ATIC – 5-aminoimidazole-4-carboxamide ribonucleotide formyltransferase/IMP cyclohydrolase in Cavia porcellus

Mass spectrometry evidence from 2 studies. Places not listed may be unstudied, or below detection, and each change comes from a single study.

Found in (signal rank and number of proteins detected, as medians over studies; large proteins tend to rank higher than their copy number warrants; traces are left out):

• retina  no. 360 of 6600 (1 study)
• choroid  no. 380 of 6700 (1 study)
• sclera  no. 500 of 6100 (1 study)
• cochlea  no. 420 of 1300 (1 study)